# Aggregatibacter aphrophilus prs, Ribose-phosphate pyrophosphokinase

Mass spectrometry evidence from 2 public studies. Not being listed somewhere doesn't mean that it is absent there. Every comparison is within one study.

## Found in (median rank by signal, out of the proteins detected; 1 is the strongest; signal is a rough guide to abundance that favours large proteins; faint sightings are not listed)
cultured cells	no. 480 of 1600 (1 study)

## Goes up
immortalized human gingival keratinocyte HGEK-16 cells; HK83 Δhcp vs wild-type HK83, both with A. actinomycetemcomitans JP2: 41× (n=6)
immortalized human gingival keratinocyte HGEK-16 cells; HK83 Δtle5 Δglh vs wild-type HK83, both with A. actinomycetemcomitans JP2: 60× (n=6)